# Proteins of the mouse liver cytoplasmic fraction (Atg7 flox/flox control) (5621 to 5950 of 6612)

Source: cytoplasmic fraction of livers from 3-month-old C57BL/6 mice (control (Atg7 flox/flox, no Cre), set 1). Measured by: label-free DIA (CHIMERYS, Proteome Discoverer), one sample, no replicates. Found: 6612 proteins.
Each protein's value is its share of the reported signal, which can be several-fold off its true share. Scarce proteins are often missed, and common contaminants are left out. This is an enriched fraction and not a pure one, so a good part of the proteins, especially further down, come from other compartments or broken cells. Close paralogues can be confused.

| gene | protein | amount (ppm) | annotated in |
| --- | --- | --- | --- |
| Ehbp1 | EH domain-binding protein 1 | 0.51 | cytoplasm and membrane |
| Cdan1 | Codanin-1 | 0.51 | cytoplasm and nucleus |
| Igkv12-41 | Immunoglobulin kappa chain variable 12-41 | 0.51 |  |
| Wdr33 | pre-mRNA 3' end processing protein WDR33 | 0.51 | nucleus |
| Rbm33 | RNA-binding protein 33 | 0.51 | nucleus and cytoplasm |
| Adipor2 | Adiponectin receptor protein 2 | 0.51 | cell membrane |
| Nek6 | Serine/threonine-protein kinase Nek6 | 0.51 | cytoplasm and nucleus |
| Dhx8 | ATP-dependent RNA helicase DHX8 | 0.51 | nucleus |
| Rb1cc1 | RB1-inducible coiled-coil protein 1 | 0.51 | nucleus and cytoplasm |
| Clp1 | Polyribonucleotide 5'-hydroxyl-kinase Clp1 | 0.51 | nucleus |
| Tspan8 | Tetraspanin-8 | 0.5 | cell membrane |
| Dipk1a | Divergent protein kinase domain 1A | 0.5 | endoplasmic reticulum |
| C9orf72 | Guanine nucleotide exchange factor C9orf72 homolog | 0.5 | nucleus and cytoplasm |
| Xaf1 | XIAP-associated factor 1 | 0.5 | cytoplasm and nucleus |
| Ncf1 | Neutrophil cytosol factor 1 | 0.5 | cytoplasm and cytosol |
| Impa2 | Inositol monophosphatase 2 | 0.5 | cytoplasm |
| Faim | Fas apoptotic inhibitory molecule 1 | 0.5 | cytoplasm |
| Tor3a | Torsin-3A | 0.5 | cytoplasm and endoplasmic reticulum |
| Col4a1 | Collagen alpha-1(IV) chain | 0.5 | secreted and extracellular space |
| Ap4s1 | AP-4 complex subunit sigma-1 | 0.5 | Golgi |
| Ston1 | Stonin-1 | 0.5 | cytoplasm and membrane |
| Robo1 | Roundabout homolog 1 | 0.5 | cell membrane and cell projection |
| Gucd1 | Protein GUCD1 | 0.5 |  |
| Snx13 | Sorting nexin-13 | 0.5 | early endosome membrane |
| Rab33b | Ras-related protein Rab-33B | 0.49 | Golgi and preautophagosomal structure membrane |
| Strbp | Spermatid perinuclear RNA-binding protein | 0.49 | cytoplasm and cytoskeleton |
| Sdcbp | Syntenin-1 | 0.49 | cell junction and focal adhesion |
| Ptk7 | Inactive tyrosine-protein kinase 7 | 0.49 | membrane and cell junction |
| Rad54l2 | Helicase ARIP4 | 0.49 | nucleus |
| Atg4a | Cysteine protease ATG4A | 0.49 | cytoplasm |
| Zcchc2 | Zinc finger CCHC domain-containing protein 2 | 0.49 |  |
| Zdhhc5 | Palmitoyltransferase ZDHHC5 | 0.49 | cell membrane |
| Slc4a7 | Sodium bicarbonate cotransporter 3 | 0.49 | basolateral cell membrane and apical cell membrane |
| Nt5m | 5'(3')-deoxyribonucleotidase, mitochondrial | 0.49 | mitochondrion |
| Vps37b | Vacuolar protein sorting-associated protein 37B | 0.49 | late endosome membrane |
| Exd2 | Exonuclease 3'-5' domain-containing protein 2 | 0.49 | mitochondrion and nucleus |
| Inpp4a | Inositol polyphosphate-4-phosphatase type I A | 0.49 | early endosome membrane and recycling endosome membrane |
| Derpc | Decreased expression in renal and prostate cancer protein | 0.48 | nucleus |
| Prmt7 | Protein arginine N-methyltransferase 7 | 0.48 | cytoplasm and cytosol |
| Arhgef18 | Rho guanine nucleotide exchange factor 18 | 0.48 | cytoplasm and cytoskeleton |
| Fpgs | Folylpolyglutamate synthase, mitochondrial | 0.48 | mitochondrion and cytoplasm |
| Dynlt1 | Dynein light chain Tctex-type 1 | 0.48 | Golgi and cytoplasm |
| Cstf3 | Cleavage stimulation factor subunit 3 | 0.48 | nucleus |
| Whamm | WASP homolog-associated protein with actin, membranes and microtubules | 0.48 | cytoplasm and endoplasmic reticulum |
| Rchy1 | RING finger and CHY zinc finger domain-containing protein 1 | 0.48 | nucleus and cytoplasm |
| Slc23a2 | Solute carrier family 23 member 2 | 0.47 | cell membrane |
| Wtap | Pre-mRNA-splicing regulator WTAP | 0.47 | nucleus and nucleoplasm |
| Wipf3 | WAS/WASL-interacting protein family member 3 | 0.47 | cytoplasm |
| Map2 | Microtubule-associated protein 2 | 0.47 | cytoplasm and cytoskeleton |
| Bicd2 | Protein bicaudal D homolog 2 | 0.47 | Golgi and cytoplasm |
| Ttc7b | Tetratricopeptide repeat protein 7B | 0.47 | cytoplasm and cytosol |
| Ap5b1 | AP-5 complex subunit beta-1 | 0.47 |  |
| Rab11fip1 | Rab11 family-interacting protein 1 | 0.47 | recycling endosome and cytoplasmic vesicle |
| Uxs1 | UDP-glucuronic acid decarboxylase 1 | 0.47 | Golgi |
| Ncoa2 | Nuclear receptor coactivator 2 | 0.47 | nucleus |
| Rrp9 | U3 small nucleolar RNA-interacting protein 2 | 0.47 | nucleus and nucleolus |
| Samd4b | Protein Smaug homolog 2 | 0.47 | cytoplasm and nucleus |
| B3galt6 | Beta-1,3-galactosyltransferase 6 | 0.47 | Golgi |
| Rc3h1 | Roquin-1 | 0.47 | cytoplasm and p-body |
| Sfn | 14-3-3 protein sigma | 0.46 | cytoplasm and nucleus |
| Dcp1a | mRNA-decapping enzyme 1A | 0.46 | cytoplasm and p-body |
| Kctd10 | BTB/POZ domain-containing adapter for CUL3-mediated RhoA degradation protein 3 | 0.46 | nucleus |
| Psat1 | Phosphoserine aminotransferase | 0.46 |  |
| Mknk1 | MAP kinase-interacting serine/threonine-protein kinase 1 | 0.46 |  |
| Tmem161a | Transmembrane protein 161A | 0.46 | membrane |
| Ttc39a | Tetratricopeptide repeat protein 39A | 0.46 |  |
| Smurf2 | E3 ubiquitin-protein ligase SMURF2 | 0.46 | nucleus and cytoplasm |
| Lpin3 | Phosphatidate phosphatase LPIN3 | 0.46 | nucleus |
| Pxdn | Peroxidasin homolog | 0.46 | secreted and extracellular space |
| Gimap5 | GTPase IMAP family member 5 | 0.46 | lysosome and endosome |
| Custos | Protein CUSTOS | 0.46 | nucleus |
| Thoc3 | THO complex subunit 3 | 0.46 | nucleus |
| Klc2 | Kinesin light chain 2 | 0.46 | cytoplasm and cytoskeleton |
| Nubp1 | Cytosolic Fe-S cluster assembly factor NUBP1 | 0.45 | cytoplasm and nucleus |
| Pcyox1l | Prenylcysteine oxidase 1-like | 0.45 | secreted |
| Tob1 | Protein Tob1 | 0.45 | cytoplasm and nucleus |
| Sergef | Secretion-regulating guanine nucleotide exchange factor | 0.45 | cytoplasm and nucleus |
| Thoc2 | THO complex subunit 2 | 0.45 | nucleus and cytoplasm |
| Flt4 | Vascular endothelial growth factor receptor 3 | 0.45 | cell membrane and cytoplasm |
| Jmy | Junction-mediating and -regulatory protein | 0.45 | nucleus and cytoplasmic vesicle |
| Sirt1 | NAD-dependent protein deacetylase sirtuin-1 | 0.45 | nucleus and pml body |
| Adck2 | Uncharacterized aarF domain-containing protein kinase 2 | 0.45 | mitochondrion and membrane |
| Rap1gap | Rap1 GTPase-activating protein 1 | 0.45 | Golgi |
| Ddx27 | Probable ATP-dependent RNA helicase DDX27 | 0.45 | nucleus and nucleolus |
| Pomp | Proteasome maturation protein | 0.45 | cytoplasm and cytosol |
| Cxxc1 | CXXC-type zinc finger protein 1 | 0.45 | nucleus |
| Frk | Tyrosine-protein kinase FRK | 0.45 | cytoplasm and nucleus |
| Fbln2 | Fibulin-2 | 0.45 | secreted and extracellular space |
| Gsdme | Gasdermin-E | 0.45 | cell membrane and cytoplasm |
| Ppm1h | Protein phosphatase 1H | 0.45 | nucleus and cytoplasm |
| Aida | Axin interactor, dorsalization-associated protein | 0.44 |  |
| Prex1 | Phosphatidylinositol 3,4,5-trisphosphate-dependent Rac exchanger 1 protein | 0.44 | cytoplasm and cytosol |
| Ppp1r10 | Serine/threonine-protein phosphatase 1 regulatory subunit 10 | 0.44 | nucleus and chromosome |
| Serpina1e | Alpha-1-antitrypsin 1-5 | 0.44 | secreted |
| Entpd1 | Ectonucleoside triphosphate diphosphohydrolase 1 | 0.44 | membrane and caveola |
| Grtp1 | Growth hormone-regulated TBC protein 1 | 0.44 |  |
| Dennd6a | Protein DENND6A | 0.44 | recycling endosome and cytoplasm |
| Jmjd7 | Bifunctional peptidase and (3S)-lysyl hydroxylase Jmjd7 | 0.44 | nucleus and cytoplasm |
| Tbc1d10b | TBC1 domain family member 10B | 0.44 | cytoplasm |
| Sipa1 | Signal-induced proliferation-associated protein 1 | 0.44 | nucleus and cytoplasm |
| Stk26 | Serine/threonine-protein kinase 26 | 0.44 | cytoplasm and Golgi |
| Fchsd1 | F-BAR and double SH3 domains protein 1 | 0.44 | cytoplasm and perikaryon |
| Phf11 | PHD finger protein 11 | 0.44 | nucleus |
| Plekha8 | Pleckstrin homology domain-containing family A member 8 | 0.44 | Golgi and membrane |
| Tango6 | Transport and Golgi organization protein 6 homolog | 0.44 | membrane |
| Cwc15 | Spliceosome-associated protein CWC15 homolog | 0.44 | nucleus |
| Gnb4 | Guanine nucleotide-binding protein subunit beta-4 | 0.44 |  |
| Dimt1 | Dimethyladenosine transferase | 0.44 | nucleus and nucleoplasm |
| Lrp5 | Low-density lipoprotein receptor-related protein 5 | 0.43 | membrane and endoplasmic reticulum |
| Tbc1d7 | TBC1 domain family member 7 | 0.43 | lysosome and cytoplasmic vesicle |
| Tbl3 | Transducin beta-like protein 3 | 0.43 | nucleus and nucleolus |
| Pecam1 | Platelet endothelial cell adhesion molecule | 0.43 | cell membrane and membrane raft |
| H2-DMb1 | Class II histocompatibility antigen, M beta 1 chain | 0.43 | late endosome membrane and lysosome |
| Rab27a | Ras-related protein Rab-27A | 0.43 | membrane and melanosome |
| Ugt1a7 | UDP-glucuronosyltransferase 1A7 | 0.43 | endoplasmic reticulum |
| Ankib1 | Ankyrin repeat and IBR domain-containing protein 1 | 0.43 |  |
| Nde1 | Nuclear distribution protein nudE homolog 1 | 0.43 | cytoplasm and cytoskeleton |
| Ripk3 | Receptor-interacting serine/threonine-protein kinase 3 | 0.43 | cytoplasm and cytosol |
| Nup107 | Nuclear pore complex protein Nup107 | 0.43 | nucleus and nuclear pore complex |
| Ajuba | LIM domain-containing protein ajuba | 0.43 | cytoplasm and cytoskeleton |
| Mycbp2 | E3 ubiquitin-protein ligase MYCBP2 | 0.43 | nucleus and cell projection |
| Ifi44 | Interferon-induced protein 44 | 0.43 | cytoplasm |
| Ccnt2 | Cyclin-T2 | 0.43 | cytoplasm and perinuclear region |
| Rasa3 | Ras GTPase-activating protein 3 | 0.43 |  |
| Cers6 | Ceramide synthase 6 | 0.43 | endoplasmic reticulum |
| Tinagl1 | Tubulointerstitial nephritis antigen-like | 0.43 | secreted |
| Map3k7 | Mitogen-activated protein kinase kinase kinase 7 | 0.43 | cytoplasm and cell membrane |
| Kifc3 | Kinesin-like protein KIFC3 | 0.43 | cytoplasm and cytoskeleton |
| Cyp4a12b | Cytochrome P450 4A12B | 0.42 | endoplasmic reticulum and microsome membrane |
| Tmbim1 | Protein lifeguard 3 | 0.42 | membrane and lysosome |
| Irak3 | Interleukin-1 receptor-associated kinase 3 | 0.42 | cytoplasm and nucleus |
| Styk1 | Tyrosine-protein kinase STYK1 | 0.42 | membrane |
| Mgat5 | Alpha-1,6-mannosylglycoprotein 6-beta-N-acetylglucosaminyltransferase A | 0.42 | Golgi and perikaryon |
| Kiaa0319l | Dyslexia-associated protein KIAA0319-like protein | 0.42 | cytoplasmic granule membrane and Golgi |
| Kdm5c | Lysine-specific demethylase 5C | 0.42 | nucleus |
| Lad1 | Ladinin-1 | 0.42 | secreted and extracellular space |
| Usp20 | Ubiquitin carboxyl-terminal hydrolase 20 | 0.42 | cytoplasm and endoplasmic reticulum |
| Tmx4 | Thioredoxin-related transmembrane protein 4 | 0.42 | nucleus and endoplasmic reticulum |
| Zc3h14 | Zinc finger CCCH domain-containing protein 14 | 0.42 | nucleus |
| Hycc2 | Hyccin 2 | 0.42 | cytoplasm and cytosol |
| Tor4a | Torsin-4A | 0.42 | membrane |
| Crtap | Cartilage-associated protein | 0.42 | secreted and extracellular space |
| Prkar2b | cAMP-dependent protein kinase type II-beta regulatory subunit | 0.42 | cytoplasm and cell membrane |
| Cyb5r4 | Cytochrome b5 reductase 4 | 0.42 | endoplasmic reticulum |
| Sec61a2 | Protein transport protein Sec61 subunit alpha isoform 2 | 0.42 | endoplasmic reticulum |
| Mapda | N6-Methyl-AMP deaminase | 0.42 |  |
| Arfgap3 | ADP-ribosylation factor GTPase-activating protein 3 | 0.42 | cytoplasm and Golgi |
| Poldip3 | Polymerase delta-interacting protein 3 | 0.41 | nucleus and cytoplasm |
| Mogat2 | 2-acylglycerol O-acyltransferase 2 | 0.41 | endoplasmic reticulum and cytoplasm |
| Rab27b | Ras-related protein Rab-27B | 0.41 | membrane and late endosome |
| Cggbp1 | CGG triplet repeat-binding protein 1 | 0.41 | nucleus |
| Mrfap1 | MORF4 family-associated protein 1 | 0.41 | nucleus and cytoplasm |
| Zhx2 | Zinc fingers and homeoboxes protein 2 | 0.41 | nucleus |
| Ptprg | Receptor-type tyrosine-protein phosphatase gamma | 0.41 | membrane |
| Palm | Paralemmin-1 | 0.41 | cell membrane and cell projection |
| App | Amyloid-beta precursor protein | 0.41 | cell membrane and membrane |
| Pdp1 | [Pyruvate dehydrogenase [acetyl-transferring]]-phosphatase 1, mitochondrial | 0.41 | mitochondrion |
| Hps1 | BLOC-3 complex member HPS1 | 0.41 |  |
| Tle5 | TLE family member 5 | 0.41 | nucleus |
| P01660 | Ig kappa chain V-III region PC 3741/TEPC 111 | 0.41 |  |
| Rlig1 | RNA ligase 1 | 0.41 |  |
| Rcor1 | REST corepressor 1 | 0.41 | nucleus |
| Apaf1 | Apoptotic protease-activating factor 1 | 0.41 | cytoplasm |
| Tdrp | Testis development-related protein | 0.41 | nucleus and cytoplasm |
| Dock10 | Dedicator of cytokinesis protein 10 | 0.41 | nucleus and cytoplasm |
| Prpf18 | Pre-mRNA-splicing factor 18 | 0.41 | nucleus |
| Cln3 | Battenin | 0.41 | lysosome and late endosome |
| Ints6 | Integrator complex subunit 6 | 0.41 | nucleus and chromosome |
| Dhrs9 | Dehydrogenase/reductase SDR family member 9 | 0.4 | microsome membrane and endoplasmic reticulum |
| Fgd2 | FYVE, RhoGEF and PH domain-containing protein 2 | 0.4 | cytoplasm and nucleus |
| Lrsam1 | E3 ubiquitin-protein ligase LRSAM1 | 0.4 | cytoplasm |
| Pacs2 | Phosphofurin acidic cluster sorting protein 2 | 0.4 | endoplasmic reticulum and mitochondrion |
| Plekhm1 | Pleckstrin homology domain-containing family M member 1 | 0.4 | autolysosome membrane and endosome membrane |
| Borcs6 | BLOC-1-related complex subunit 6 | 0.4 | lysosome |
| Cldnd1 | Claudin domain-containing protein 1 | 0.4 | cell junction and tight junction |
| Slc2a1 | Solute carrier family 2, facilitated glucose transporter member 1 | 0.4 | cell membrane and photoreceptor inner segment |
| Mfsd1 | Lysosomal dipeptide transporter MFSD1 | 0.4 | lysosome |
| Dapk3 | Death-associated protein kinase 3 | 0.4 | nucleus and pml body |
| Macroh2a1 | Core histone macro-H2A.1 | 0.4 | nucleus and chromosome |
| Fem1b | Protein fem-1 homolog B | 0.4 | cytoplasm and nucleus |
| Tmem134 | Transmembrane protein 134 | 0.4 | membrane and cytoplasm |
| Gga3 | ADP-ribosylation factor-binding protein GGA3 | 0.4 | Golgi and endosome membrane |
| Epha2 | Ephrin type-A receptor 2 | 0.4 | cell membrane and cell projection |
| Ncam1 | Neural cell adhesion molecule 1 | 0.4 | cell membrane |
| Crygn | Gamma-crystallin N | 0.4 |  |
| Actr5 | Actin-related protein 5 | 0.4 | nucleus |
| Eif4enif1 | Eukaryotic translation initiation factor 4E transporter | 0.39 | cytoplasm and nucleus |
| Tnfaip8 | Tumor necrosis factor alpha-induced protein 8 | 0.39 | cytoplasm |
| Mpzl2 | Myelin protein zero-like protein 2 | 0.39 | membrane |
| Hid1 | Protein HID1 | 0.39 | cytoplasm and Golgi |
| Pdgfrb | Platelet-derived growth factor receptor beta | 0.39 | cell membrane and cytoplasmic vesicle |
| Eya3 | Protein phosphatase EYA3 | 0.39 | cytoplasm and nucleus |
| Gtf2h4 | General transcription factor IIH subunit 4 | 0.39 | nucleus |
| Rad50 | DNA repair protein RAD50 | 0.39 | nucleus and chromosome |
| Mospd3 | Motile sperm domain-containing protein 3 | 0.39 | membrane |
| Rragd | Ras-related GTP-binding protein D | 0.39 | cytoplasm and nucleus |
| Aatf | Protein AATF | 0.39 | nucleus and nucleolus |
| Lrrc14 | Leucine-rich repeat-containing protein 14 | 0.39 | cytoplasm |
| Slc4a2 | Anion exchange protein 2 | 0.39 | apical cell membrane and basolateral cell membrane |
| Specc1 | Cytospin-B | 0.39 | nucleus and membrane |
| Orm2 | Alpha-1-acid glycoprotein 2 | 0.39 | secreted |
| Cdk1 | Cyclin-dependent kinase 1 | 0.39 | nucleus and cytoplasm |
| Fut11 | GDP-fucose protein O-fucosyltransferase 4 | 0.39 | endoplasmic reticulum |
| Slc1a1 | Excitatory amino acid transporter 3 | 0.38 | cell membrane and apical cell membrane |
| Il36g | Interleukin-36 gamma | 0.38 | cytoplasm and secreted |
| Lyrm2 | LYR motif-containing protein 2 | 0.38 | mitochondrion |
| Camlg | Guided entry of tail-anchored proteins factor CAMLG | 0.38 | endoplasmic reticulum |
| Plekha2 | Pleckstrin homology domain-containing family A member 2 | 0.38 | cytoplasm and cell membrane |
| Slx9 | Ribosome biogenesis protein SLX9 homolog | 0.38 | nucleus and nucleolus |
| Dhps | Deoxyhypusine synthase | 0.38 |  |
| Antkmt | Adenine nucleotide translocase lysine N-methyltransferase | 0.38 | mitochondrion |
| Pnlip | Pancreatic triacylglycerol lipase | 0.38 | secreted |
| Dusp6 | Dual specificity protein phosphatase 6 | 0.38 | cytoplasm |
| Marco | Macrophage receptor MARCO | 0.38 | cell membrane |
| Slc15a4 | Solute carrier family 15 member 4 | 0.38 | lysosome and endosome membrane |
| Clcn4 | H(+)/Cl(-) exchange transporter 4 | 0.38 | early endosome membrane and late endosome membrane |
| Nip7 | 60S ribosome subunit biogenesis protein NIP7 homolog | 0.38 | nucleus and nucleolus |
| Inpp5a | Inositol polyphosphate-5-phosphatase A | 0.38 | cell membrane and cell projection |
| Ntan1 | Protein N-terminal asparagine amidohydrolase | 0.37 | cytoplasm |
| Ptpn21 | Tyrosine-protein phosphatase non-receptor type 21 | 0.37 | cytoplasm and cytoskeleton |
| Adra1b | Alpha-1B adrenergic receptor | 0.37 | nucleus and cell membrane |
| Ggps1 | Geranylgeranyl pyrophosphate synthase | 0.37 | cytoplasm and perinuclear region |
| Asns | Asparagine synthetase [glutamine-hydrolyzing] | 0.37 |  |
| Las1l | Ribosomal biogenesis protein LAS1L | 0.37 | nucleus and nucleolus |
| Tle3 | Transducin-like enhancer protein 3 | 0.37 | nucleus |
| Lmcd1 | LIM and cysteine-rich domains protein 1 | 0.37 | cytoplasm and nucleus |
| Oasl2 | 2'-5'-oligoadenylate synthase-like protein 2 | 0.37 |  |
| Tubgcp4 | Gamma-tubulin complex component 4 | 0.37 | cytoplasm and cytoskeleton |
| Rasgrp2 | RAS guanyl-releasing protein 2 | 0.37 | cytoplasm and cytosol |
| Hs2st1 | Heparan sulfate 2-O-sulfotransferase 1 | 0.37 | Golgi |
| Gcfc2 | Intron Large complex component GCFC2 | 0.37 | nucleus and nucleoplasm |
| Sparcl1 | SPARC-like protein 1 | 0.37 | secreted and extracellular space |
| Pold3 | DNA polymerase delta subunit 3 | 0.37 | cytoplasm and nucleus |
| Cactin | Splicing factor Cactin | 0.37 | nucleus and cytoplasm |
| Prmt3 | Protein arginine N-methyltransferase 3 | 0.37 | cytoplasm and cytosol |
| P4ha2 | Prolyl 4-hydroxylase subunit alpha-2 | 0.37 | endoplasmic reticulum |
| Spin1 | Spindlin-1 | 0.37 | nucleus and cytoplasm |
| Wdsub1 | WD repeat, SAM and U-box domain-containing protein 1 | 0.37 |  |
| Rbm43 | RNA-binding protein 43 | 0.37 |  |
| Gtf3c5 | General transcription factor 3C polypeptide 5 | 0.36 | nucleus |
| Grk6 | G protein-coupled receptor kinase 6 | 0.36 | membrane |
| Anapc5 | Anaphase-promoting complex subunit 5 | 0.36 | nucleus and cytoplasm |
| Pomgnt2 | Protein O-linked-mannose beta-1,4-N-acetylglucosaminyltransferase 2 | 0.36 | endoplasmic reticulum |
| Enah | Protein enabled homolog | 0.36 | cytoplasm and cytoskeleton |
| Slc22a4 | Solute carrier family 22 member 4 | 0.36 | apical cell membrane and mitochondrion |
| Dip2a | Disco-interacting protein 2 homolog A | 0.36 | cell membrane and mitochondrion |
| Uri1 | Unconventional prefoldin RPB5 interactor | 0.36 | nucleus and cytoplasm |
| Pafah1b3 | Platelet-activating factor acetylhydrolase IB subunit alpha1 | 0.36 | cytoplasm |
| Clk3 | Dual specificity protein kinase CLK3 | 0.36 | nucleus and cytoplasm |
| Get1 | Guided entry of tail-anchored proteins factor 1 | 0.36 | endoplasmic reticulum |
| Gprc5c | G-protein coupled receptor family C group 5 member C | 0.36 | cell membrane |
| Golm2 | Protein GOLM2 | 0.36 | membrane |
| Dym | Dymeclin | 0.36 | cytoplasm and Golgi |
| Bag2 | BAG family molecular chaperone regulator 2 | 0.36 |  |
| Dennd11 | DENN domain-containing protein 11 | 0.36 |  |
| Igf1r | Insulin-like growth factor 1 receptor | 0.36 | cell membrane |
| Smg7 | Nonsense-mediated mRNA decay factor SMG7 | 0.35 | cytoplasm and nucleus |
| Specc1l | Cytospin-A | 0.35 | cytoplasm and cytoskeleton |
| Xrcc1 | DNA repair protein XRCC1 | 0.35 | nucleus and chromosome |
| Prkcz | Protein kinase C zeta type | 0.35 | cytoplasm and endosome |
| Trip13 | Pachytene checkpoint protein 2 homolog | 0.35 |  |
| Lama2 | Laminin subunit alpha-2 | 0.35 | secreted and extracellular space |
| Polr1a | DNA-directed RNA polymerase I subunit RPA1 | 0.35 | nucleus and nucleolus |
| Epb41l3 | Band 4.1-like protein 3 | 0.35 | cytoplasm and cytoskeleton |
| Smarcc2 | SWI/SNF complex subunit SMARCC2 | 0.35 | nucleus |
| Cd34 | Hematopoietic progenitor cell antigen CD34 | 0.35 | membrane |
| Ncoa5 | Nuclear receptor coactivator 5 | 0.35 | nucleus |
| Cdk12 | Cyclin-dependent kinase 12 | 0.35 | nucleus |
| Pomgnt1 | Protein O-linked-mannose beta-1,2-N-acetylglucosaminyltransferase 1 | 0.35 | Golgi |
| Spint1 | Kunitz-type protease inhibitor 1 | 0.35 | secreted and cytoplasm |
| Tdp2 | Tyrosyl-DNA phosphodiesterase 2 | 0.35 | nucleus and pml body |
| Gramd1c | Protein Aster-C | 0.35 | endoplasmic reticulum and cell membrane |
| Gnpda2 | Glucosamine-6-phosphate deaminase 2 | 0.35 | cytoplasm |
| Slc12a2 | Solute carrier family 12 member 2 | 0.35 | basolateral cell membrane |
| Twnk | Twinkle mtDNA helicase | 0.34 | mitochondrion |
| Rufy2 | RUN and FYVE domain-containing protein 2 | 0.34 | nucleus |
| Cdk17 | Cyclin-dependent kinase 17 | 0.34 |  |
| Abca9 | ATP-binding cassette sub-family A member 9 | 0.34 | membrane |
| Pold2 | DNA polymerase delta subunit 2 | 0.34 | nucleus |
| Gpalpp1 | GPALPP motifs-containing protein 1 | 0.34 |  |
| Lacc1 | Purine nucleoside phosphorylase LACC1 | 0.34 | cytoplasm and nucleus |
| Polr3f | DNA-directed RNA polymerase III subunit RPC6 | 0.34 | nucleus |
| Eif2ak4 | eIF-2-alpha kinase GCN2 | 0.34 | cytoplasm |
| Brd4 | Bromodomain-containing protein 4 | 0.34 | nucleus and chromosome |
| Gpn2 | GPN-loop GTPase 2 | 0.34 |  |
| Eps8 | Epidermal growth factor receptor kinase substrate 8 | 0.34 | cytoplasm and cell cortex |
| Clic6 | Chloride intracellular channel protein 6 | 0.34 | cytoplasm and cell membrane |
| Elapor1 | Endosome/lysosome-associated apoptosis and autophagy regulator 1 | 0.34 | cell membrane and late endosome membrane |
| Zbtb20 | Zinc finger and BTB domain-containing protein 20 | 0.34 | nucleus |
| Rbfa | Putative ribosome-binding factor A, mitochondrial | 0.34 | mitochondrion |
| Vldlr | Very low-density lipoprotein receptor | 0.34 | membrane and clathrin-coated pit |
| Wipi1 | WD repeat domain phosphoinositide-interacting protein 1 | 0.34 | Golgi and endosome |
| Ddhd1 | Phospholipase DDHD1 | 0.34 | cytoplasm |
| Pkp4 | Plakophilin-4 | 0.34 | cell junction and desmosome |
| Fcgr1 | High affinity immunoglobulin gamma Fc receptor I | 0.34 | cell membrane |
| Cblc | E3 ubiquitin-protein ligase CBL-C | 0.34 |  |
| Plekhg3 | Pleckstrin homology domain-containing family G member 3 | 0.34 | cytoplasm and cytoskeleton |
| Hps3 | BLOC-2 complex member HPS3 | 0.34 | cytoplasm and cytosol |
| Srd5a3 | Polyprenal reductase | 0.34 | endoplasmic reticulum |
| Cd14 | Monocyte differentiation antigen CD14 | 0.34 | cell membrane and secreted |
| Twsg1 | Twisted gastrulation protein homolog 1 | 0.33 | secreted |
| Polg | DNA polymerase subunit gamma-1 | 0.33 | mitochondrion |
| Rprd2 | Regulation of nuclear pre-mRNA domain-containing protein 2 | 0.33 |  |
| Afp | Alpha-fetoprotein | 0.33 | secreted |
| Cbx5 | Chromobox protein homolog 5 | 0.33 | nucleus and chromosome |
| Pyroxd1 | Pyridine nucleotide-disulfide oxidoreductase domain-containing protein 1 | 0.33 | nucleus and cytoplasm |
| Ephb4 | Ephrin type-B receptor 4 | 0.33 | cell membrane |
| Ints2 | Integrator complex subunit 2 | 0.33 | nucleus and cytoplasm |
| Pus7l | Pseudouridylate synthase PUS7L | 0.33 |  |
| Ddx18 | ATP-dependent RNA helicase DDX18 | 0.33 | nucleus and nucleolus |
| Nup160 | Nuclear pore complex protein Nup160 | 0.33 | nucleus and nuclear pore complex |
| Myo1g | Unconventional myosin-Ig | 0.33 | cell membrane and cell projection |
| Sowahb | Ankyrin repeat domain-containing protein SOWAHB | 0.33 |  |
| Sms | Spermine synthase | 0.33 |  |
| Fkbp7 | Peptidyl-prolyl cis-trans isomerase FKBP7 | 0.33 | endoplasmic reticulum |
| Ctc1 | CST complex subunit CTC1 | 0.32 | nucleus and chromosome |
| Gpr39 | G-protein coupled receptor 39 | 0.32 | cell membrane |
| Gxylt1 | Glucoside xylosyltransferase 1 | 0.32 | membrane |
| Nup58 | Nucleoporin p58/p45 | 0.32 | nucleus and nuclear pore complex |
| Rrp12 | RRP12-like protein | 0.32 | nucleus and nucleolus |
| Gatad2b | Transcriptional repressor p66-beta | 0.32 | nucleus and chromosome |
| Dok2 | Docking protein 2 | 0.32 |  |
| Mgrn1 | E3 ubiquitin-protein ligase MGRN1 | 0.32 | early endosome and cytoplasm |
| Eef1akmt2 | EEF1A lysine methyltransferase 2 | 0.32 | cytoplasm and nucleus |
| Isg20l2 | Interferon-stimulated 20 kDa exonuclease-like 2 | 0.32 | nucleus and nucleolus |
| Adgre5 | Adhesion G protein-coupled receptor E5 | 0.32 | cell membrane and secreted |
| Tbc1d20 | TBC1 domain family member 20 | 0.32 | membrane |
| Lmtk2 | Serine/threonine-protein kinase LMTK2 | 0.32 | membrane |
| Synpo | Synaptopodin | 0.32 | cytoplasm and cytoskeleton |
| Slfn9 | Schlafen family member 9 | 0.32 | cytoplasm |